## Oryza sativa Os01g0946500 Os01g0946500 protein [Q0JG30]

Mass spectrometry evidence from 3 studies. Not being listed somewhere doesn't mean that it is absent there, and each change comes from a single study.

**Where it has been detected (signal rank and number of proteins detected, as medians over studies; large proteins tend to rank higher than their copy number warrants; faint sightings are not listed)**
- shoot (Oryza sativa with Rhizoctonia solani): rank 860 of 4300 (1 study)
- shoot: rank 880 of 4300 (1 study)
- leaf: rank 890 of 4200 (2 studies, 310 to 1500)
- leaf (Oryza sativa with Schizotetranychus oryzae): rank 340 of 510 (1 study)